# Sus scrofa MRPS36 (28S ribosomal protein S36, mitochondrial)

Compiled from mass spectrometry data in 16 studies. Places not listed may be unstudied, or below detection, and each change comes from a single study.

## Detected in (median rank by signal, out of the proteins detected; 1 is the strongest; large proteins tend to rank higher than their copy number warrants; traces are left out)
• heart left ventricle  rank 280 of 2400 (2 studies, 200 to 360)
• skeletal muscle  rank 180 of 780 (1 study)
• sperm  rank 460 of 1700 (1 study)
• sperm  rank 500 of 1800 (1 study)
• anterior pituitary cells  rank 1400 of 6400 (1 study)
• jejunum  rank 1200 of 3500 (1 study)
• liver  rank 1600 of 5600 (1 study)
• duodenum  rank 1300 of 3500 (1 study)
• lung  rank 1600 of 4600 (1 study)
• distal colon  rank 1400 of 3200 (1 study)
• oocytes  rank 1100 of 1700 (1 study)
• lung  rank 2000 of 6100 (1 study)
• longissimus dorsi muscle  rank 2100 of 5100 (1 study)
• granulosa cells  rank 2000 of 4300 (1 study)
• airway leukocytes  rank 1600 of 2400 (1 study)
• stomach pylorus  rank 2000 of 3000 (1 study)
• endometrium  rank 2600 of 5100 (1 study)
• lung lower lobe  rank 2200 of 3200 (1 study)